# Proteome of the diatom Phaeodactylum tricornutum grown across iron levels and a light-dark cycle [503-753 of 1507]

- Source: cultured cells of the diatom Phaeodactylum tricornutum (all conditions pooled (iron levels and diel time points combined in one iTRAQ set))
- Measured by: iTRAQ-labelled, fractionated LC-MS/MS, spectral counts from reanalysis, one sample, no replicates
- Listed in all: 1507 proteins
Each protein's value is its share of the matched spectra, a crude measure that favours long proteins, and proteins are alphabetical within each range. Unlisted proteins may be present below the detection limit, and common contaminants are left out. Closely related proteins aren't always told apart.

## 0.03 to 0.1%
gene name	description
fba1	fructose-bisphosphate aldolase
FbaC2	fructose-bisphosphate aldolase
nad9-rps14	NADH dehydrogenase subunit 9-ribosomal protein S14 fusion protein
psaL	Photosystem I reaction center subunit XI
psb28	Photosystem II reaction center Psb28 protein
PTTT1_LOCUS10125	Ammonium transporter
PTTT1_LOCUS10395	Uncharacterized protein
PTTT1_LOCUS10789	Acetyl-CoA C-acyltransferase
PTTT1_LOCUS10887	Tr-type G domain-containing protein
PTTT1_LOCUS10935	RRM domain-containing protein
PTTT1_LOCUS10977	Methyltransferase domain-containing protein
PTTT1_LOCUS11130	UTP-monosaccharide-1-phosphate uridylyltransferase
PTTT1_LOCUS11154	Uncharacterized protein
PTTT1_LOCUS11163	LrgB-like protein
PTTT1_LOCUS11406	Peptidase S59 domain-containing protein
PTTT1_LOCUS1155	Uncharacterized protein
PTTT1_LOCUS11645	ATP-citrate synthase
PTTT1_LOCUS11729	Beta-catenin-like protein 1 N-terminal domain-containing protein
PTTT1_LOCUS11819	Uncharacterized protein
PTTT1_LOCUS11823	Uncharacterized protein
PTTT1_LOCUS11857	Exocyst complex component Sec8
PTTT1_LOCUS1193	SET domain-containing protein
PTTT1_LOCUS12061	Tyrosine--tRNA ligase
PTTT1_LOCUS12413	Translation initiation factor IF2/IF5 domain-containing protein
PTTT1_LOCUS12462	Beta'-coat protein
PTTT1_LOCUS12605	Uncharacterized protein
PTTT1_LOCUS12821	AAA+ ATPase domain-containing protein
PTTT1_LOCUS13096	Uncharacterized protein
PTTT1_LOCUS13247	DUF2470 domain-containing protein
PTTT1_LOCUS13352	Dihydroxy-acid/6-phosphogluconate dehydratase N-terminal domain-containing protein
PTTT1_LOCUS1340	ABC transporter domain-containing protein
PTTT1_LOCUS13558	Isochorismatase-like domain-containing protein
PTTT1_LOCUS14042	Thioredoxin domain-containing protein
PTTT1_LOCUS14080	CoA-binding domain-containing protein
PTTT1_LOCUS14237	Uncharacterized protein
PTTT1_LOCUS14573	aspartate kinase
PTTT1_LOCUS14622	Uncharacterized protein
PTTT1_LOCUS14708	Peptidase M24 domain-containing protein
PTTT1_LOCUS14788	Replication protein A subunit
PTTT1_LOCUS14884	peptidylprolyl isomerase
PTTT1_LOCUS14930	Ubiquitin-like domain-containing protein
PTTT1_LOCUS14975	Mitochondrial carrier
PTTT1_LOCUS15980	Uncharacterized protein
PTTT1_LOCUS16388	SEC63 domain-containing protein
PTTT1_LOCUS1639	Nudix hydrolase domain-containing protein
PTTT1_LOCUS16438	Vesicle transport v-SNARE N-terminal domain-containing protein
PTTT1_LOCUS16449	Stalled ribosome sensor GCN1-like HEAT repeats region domain-containing protein
PTTT1_LOCUS16600	methylmalonate-semialdehyde dehydrogenase (CoA acylating)
PTTT1_LOCUS16708	AAA+ ATPase domain-containing protein
PTTT1_LOCUS16745	Uncharacterized protein
PTTT1_LOCUS16749	Uncharacterized protein
PTTT1_LOCUS1676	Protein transport protein SEC23
PTTT1_LOCUS1712	CBS domain-containing protein
PTTT1_LOCUS17244	Clathrin/coatomer adaptor adaptin-like N-terminal domain-containing protein
PTTT1_LOCUS17467	Enoyl-CoA hydratase
PTTT1_LOCUS17668	Pre-mRNA-processing factor 19
PTTT1_LOCUS17672	Uncharacterized protein
PTTT1_LOCUS17746	Uncharacterized protein
PTTT1_LOCUS18013	Chaperone DnaJ C-terminal domain-containing protein
PTTT1_LOCUS18269	Uncharacterized protein
PTTT1_LOCUS18277	Phosphofructokinase domain-containing protein
PTTT1_LOCUS18315	Uncharacterized protein
PTTT1_LOCUS18811	Uncharacterized protein
PTTT1_LOCUS18944	Transmembrane protein
PTTT1_LOCUS19093	thioredoxin-dependent peroxiredoxin
PTTT1_LOCUS19105	AMP-dependent synthetase/ligase domain-containing protein
PTTT1_LOCUS19151	Uncharacterized protein
PTTT1_LOCUS1947	RanBD1 domain-containing protein
PTTT1_LOCUS19524	Uncharacterized protein
PTTT1_LOCUS19954	Uncharacterized protein
PTTT1_LOCUS20250	Cell surface protein
PTTT1_LOCUS20283	Threonine dehydratase
PTTT1_LOCUS20310	Chlorophyll a-b binding protein, chloroplastic
PTTT1_LOCUS20508	acetate--CoA ligase
PTTT1_LOCUS21154	DUF1499 domain-containing protein
PTTT1_LOCUS21621	50S ribosomal protein L13
PTTT1_LOCUS21965	ubiquitinyl hydrolase 1
PTTT1_LOCUS22164	Aminopeptidase N
PTTT1_LOCUS2227	Nucleoside diphosphate kinase
PTTT1_LOCUS22562	T-complex protein 1 subunit zeta
PTTT1_LOCUS22585	Uncharacterized protein
PTTT1_LOCUS22603	NAC-A/B domain-containing protein
PTTT1_LOCUS22996	Uncharacterized protein
PTTT1_LOCUS23093	Serine--tRNA ligase
PTTT1_LOCUS2406	SET domain-containing protein
PTTT1_LOCUS2460	Thioredoxin domain-containing protein
PTTT1_LOCUS24838	RPN1 N-terminal domain-containing protein
PTTT1_LOCUS25298	biotin synthase
PTTT1_LOCUS25444	Uncharacterized protein
PTTT1_LOCUS25552	Succinate dehydrogenase [ubiquinone] cytochrome b small subunit
PTTT1_LOCUS25621	Obg-like ATPase homolog
PTTT1_LOCUS2572	Serine/threonine-protein phosphatase T
PTTT1_LOCUS26160	Rubisco accumulation factor 1 C-terminal domain-containing protein
PTTT1_LOCUS26419	RNA helicase
PTTT1_LOCUS26872	Inositol polyphosphate-related phosphatase domain-containing protein
PTTT1_LOCUS26963	Elongator complex protein 1
PTTT1_LOCUS27085	C2 domain-containing protein
PTTT1_LOCUS27118	Uncharacterized protein
PTTT1_LOCUS27229	Histidine biosynthesis HisG C-terminal domain-containing protein
PTTT1_LOCUS27237	Pyrroline-5-carboxylate reductase
PTTT1_LOCUS27244	Uncharacterized protein
PTTT1_LOCUS2734	OBG-type G domain-containing protein
PTTT1_LOCUS27502	Delta-aminolevulinic acid dehydratase
PTTT1_LOCUS27503	porphobilinogen synthase
PTTT1_LOCUS27615	phenylalanine--tRNA ligase
PTTT1_LOCUS27616	Uncharacterized protein
PTTT1_LOCUS28111	Peptidase C1A papain C-terminal domain-containing protein
PTTT1_LOCUS28232	SWIRM domain-containing protein
PTTT1_LOCUS2834	NAD(P)-binding domain-containing protein
PTTT1_LOCUS2863	ADP-ribosylation factor
PTTT1_LOCUS28920	Translation elongation factor EF1B beta/delta subunit guanine nucleotide exchange domain-containing protein
PTTT1_LOCUS29126	SBF1/SBF2 domain-containing protein
PTTT1_LOCUS29836	Uncharacterized protein
PTTT1_LOCUS30110	PX domain-containing protein
PTTT1_LOCUS30162	GrpE protein homolog
PTTT1_LOCUS30320	Helicase C-terminal domain-containing protein
PTTT1_LOCUS30475	Dehydrogenase E1 component domain-containing protein
PTTT1_LOCUS3076	Glutamate synthase subunit alpha
PTTT1_LOCUS30833	H(+)-exporting diphosphatase
PTTT1_LOCUS31203	Uncharacterized protein
PTTT1_LOCUS31207	Glutathione transferase
PTTT1_LOCUS31322	Glutathione reductase
PTTT1_LOCUS31481	Immune mapped protein 2 N-terminal domain-containing protein
PTTT1_LOCUS31643	Aspartate/glutamate/uridylate kinase domain-containing protein
PTTT1_LOCUS31644	Aspartate/glutamate/uridylate kinase domain-containing protein
PTTT1_LOCUS31944	Pyruvate kinase
PTTT1_LOCUS320	ATPase F1/V1/A1 complex alpha/beta subunit nucleotide-binding domain-containing protein
PTTT1_LOCUS32182	SUF system FeS cluster assembly SufBD core domain-containing protein
PTTT1_LOCUS32557	Uncharacterized protein
PTTT1_LOCUS32758	Uncharacterized protein
PTTT1_LOCUS32869	Uncharacterized protein
PTTT1_LOCUS32960	fructose-bisphosphate aldolase
PTTT1_LOCUS33271	Transmembrane protein
PTTT1_LOCUS33280	Uncharacterized protein
PTTT1_LOCUS33322	NAD-dependent epimerase/dehydratase domain-containing protein
PTTT1_LOCUS33885	Plastid lipid-associated protein/fibrillin conserved domain-containing protein
PTTT1_LOCUS34323	Uncharacterized protein
PTTT1_LOCUS34439	RPN13 DEUBAD domain-containing protein
PTTT1_LOCUS3490	Prefoldin subunit 6
PTTT1_LOCUS34962	CTP synthase (glutamine hydrolyzing)
PTTT1_LOCUS35405	GUN4-like domain-containing protein
PTTT1_LOCUS35814	fructose-bisphosphatase
PTTT1_LOCUS362	isoleucine--tRNA ligase
PTTT1_LOCUS36658	Ribosome recycling factor domain-containing protein
PTTT1_LOCUS36835	RRM domain-containing protein
PTTT1_LOCUS37177	Uncharacterized protein
PTTT1_LOCUS37390	Lon N-terminal domain-containing protein
PTTT1_LOCUS3760	Serine hydroxymethyltransferase-like domain-containing protein
PTTT1_LOCUS38494	Uncharacterized protein
PTTT1_LOCUS38551	PX domain-containing protein
PTTT1_LOCUS38781	Cytochrome b-c1 complex subunit Rieske, mitochondrial
PTTT1_LOCUS3880	CUE domain-containing protein
PTTT1_LOCUS39520	PCI domain-containing protein
PTTT1_LOCUS39585	PCI domain-containing protein
PTTT1_LOCUS3960	Uncharacterized protein
PTTT1_LOCUS39755	Uncharacterized protein
PTTT1_LOCUS40353	Uncharacterized protein
PTTT1_LOCUS40411	NADPH-dependent FMN reductase-like domain-containing protein
PTTT1_LOCUS40419	HIT domain-containing protein
PTTT1_LOCUS40495	Malonyl-CoA:ACP transacylase (MAT) domain-containing protein
PTTT1_LOCUS41635	Alpha,alpha-trehalose-phosphate synthase (UDP-forming)
PTTT1_LOCUS41820	Uncharacterized protein
PTTT1_LOCUS41970	CSD domain-containing protein
PTTT1_LOCUS42006	Urease accessory protein UreD
PTTT1_LOCUS42390	Uncharacterized protein
PTTT1_LOCUS42649	GDP-L-fucose synthase
PTTT1_LOCUS42711	Cyclopropane-fatty-acyl-phospholipid synthase
PTTT1_LOCUS43004	AAA+ ATPase domain-containing protein
PTTT1_LOCUS4302	RRM domain-containing protein
PTTT1_LOCUS4330	Amine oxidase domain-containing protein
PTTT1_LOCUS43732	Ribosomal protein L37
PTTT1_LOCUS44414	Uncharacterized protein
PTTT1_LOCUS44599	MCM C-terminal AAA(+) ATPase domain-containing protein
PTTT1_LOCUS44610	Nucleolar protein 56
PTTT1_LOCUS44612	Nucleolar protein 56
PTTT1_LOCUS44800	Heterogeneous nuclear ribonucleoprotein Q acidic domain-containing protein
PTTT1_LOCUS44806	Uncharacterized protein
PTTT1_LOCUS44859	PsbP C-terminal domain-containing protein
PTTT1_LOCUS44944	Coatomer subunit gamma
PTTT1_LOCUS45066	TGS domain-containing protein
PTTT1_LOCUS454	Cysteine synthase
PTTT1_LOCUS45520	Uncharacterized protein
PTTT1_LOCUS45528	ATP-dependent Clp protease proteolytic subunit
PTTT1_LOCUS46726	non-specific serine/threonine protein kinase
PTTT1_LOCUS46847	40S ribosomal protein S30
PTTT1_LOCUS47184	NAD(P)-binding domain-containing protein
PTTT1_LOCUS477	Cathepsin propeptide inhibitor domain-containing protein
PTTT1_LOCUS47753	Methyltransferase
PTTT1_LOCUS47793	Uncharacterized protein
PTTT1_LOCUS48440	NADP-dependent oxidoreductase domain-containing protein
PTTT1_LOCUS48547	Ornithine cyclodeaminase
PTTT1_LOCUS49128	Hydroxymethylglutaryl-coenzyme A synthase C-terminal domain-containing protein
PTTT1_LOCUS49914	coproporphyrinogen oxidase
PTTT1_LOCUS49946	Uncharacterized protein
PTTT1_LOCUS50149	Uncharacterized protein
PTTT1_LOCUS50417	GrpE protein homolog
PTTT1_LOCUS51273	Uncharacterized protein
PTTT1_LOCUS5189	ribose-phosphate diphosphokinase
PTTT1_LOCUS51965	Tr-type G domain-containing protein
PTTT1_LOCUS5212	NAD-dependent epimerase/dehydratase domain-containing protein
PTTT1_LOCUS52159	Glycoside hydrolase
PTTT1_LOCUS5218	FAD-binding domain-containing protein
PTTT1_LOCUS5232	Uncharacterized protein
PTTT1_LOCUS52612	Tr-type G domain-containing protein
PTTT1_LOCUS52759	Carboxypeptidase
PTTT1_LOCUS52763	J domain-containing protein
PTTT1_LOCUS5315	Uncharacterized protein
PTTT1_LOCUS53453	Translation initiation factor beta propellor-like domain-containing protein
PTTT1_LOCUS53454	Translation initiation factor beta propellor-like domain-containing protein
PTTT1_LOCUS53492	Sm protein B
PTTT1_LOCUS53522	indole-3-glycerol-phosphate synthase
PTTT1_LOCUS53705	subtilisin
PTTT1_LOCUS53803	Band 7 domain-containing protein
PTTT1_LOCUS53876	Uncharacterized protein
PTTT1_LOCUS54084	WHEP-TRS domain-containing protein
PTTT1_LOCUS54228	RRM domain-containing protein
PTTT1_LOCUS54256	J domain-containing protein
PTTT1_LOCUS5427	1-deoxy-D-xylulose-5-phosphate reductoisomerase
PTTT1_LOCUS54290	MHD domain-containing protein
PTTT1_LOCUS54306	40S ribosomal protein S15
PTTT1_LOCUS54450	AB hydrolase-1 domain-containing protein
PTTT1_LOCUS54474	Uncharacterized protein
PTTT1_LOCUS54530	Dolichol-phosphate mannosyltransferase subunit 1
PTTT1_LOCUS54540	PPM-type phosphatase domain-containing protein
PTTT1_LOCUS54659	Aminotransferase class I/classII large domain-containing protein
PTTT1_LOCUS54735	peptidylprolyl isomerase
PTTT1_LOCUS55509	NAD-dependent epimerase/dehydratase domain-containing protein
PTTT1_LOCUS55560	RuvB-like helicase
PTTT1_LOCUS55578	Carboxypeptidase
PTTT1_LOCUS55656	Serine/threonine protein phosphatase 2A regulatory subunit
PTTT1_LOCUS55664	DUF1092 family protein
PTTT1_LOCUS7131	NADH:ubiquinone oxidoreductase intermediate-associated protein 30 domain-containing protein
PTTT1_LOCUS7229	Transaldolase
PTTT1_LOCUS7408	Plastid lipid-associated protein/fibrillin conserved domain-containing protein
PTTT1_LOCUS7440	Uncharacterized protein
PTTT1_LOCUS7589	NAD-dependent epimerase/dehydratase domain-containing protein
PTTT1_LOCUS8207	Gfo/Idh/MocA-like oxidoreductase N-terminal domain-containing protein
PTTT1_LOCUS8286	Isopropylmalate dehydrogenase-like domain-containing protein
PTTT1_LOCUS8540	NarL family transcriptional regulator
PTTT1_LOCUS8588	Coatomer gamma subunit appendage Ig-like subdomain domain-containing protein
PTTT1_LOCUS8594	3-oxoacyl-[acyl-carrier-protein] reductase
PTTT1_LOCUS9082	Uncharacterized protein
PTTT1_LOCUS9146	Uncharacterized protein
PTTT1_LOCUS9212	Tic22-like protein
rpl22	Large ribosomal subunit protein uL22c
rps10	Ribosomal protein S10
rps16	Small ribosomal subunit protein bS16c
rps17	Small ribosomal subunit protein uS17c
sufB	Iron-sulfur cluster formation ABC transporter
syfB	Phenylalanine--tRNA ligase beta subunit, chloroplastic
ycf46	Uncharacterized AAA domain-containing protein ycf46